Macaca mulatta EPB41 – Protein 4.1 [A0A1D5R026]

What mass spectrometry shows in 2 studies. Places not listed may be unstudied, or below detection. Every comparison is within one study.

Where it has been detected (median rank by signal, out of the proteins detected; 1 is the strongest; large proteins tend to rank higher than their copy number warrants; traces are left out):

femoral vein | no. 750 of 3300 (1 study)
lung | no. 1700 of 6200 (1 study)
hippocampus | no. 2000 of 5800 (1 study)
carotid artery | no. 1900 of 4500 (1 study)
cecum | no. 2300 of 6500 (1 study)
superior temporal gyrus | no. 2600 of 6000 (1 study)
kidney | no. 3300 of 5900 (1 study)
ileocecum | no. 3700 of 5300 (1 study)

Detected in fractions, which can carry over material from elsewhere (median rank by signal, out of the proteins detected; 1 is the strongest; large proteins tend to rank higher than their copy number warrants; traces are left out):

lens nucleus, water-insoluble fraction | no. 75 of 270 (1 study)

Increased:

water-insoluble vs water-soluble fraction, young [lens nucleus of female rhesus macaques]: 2.3x (n=4)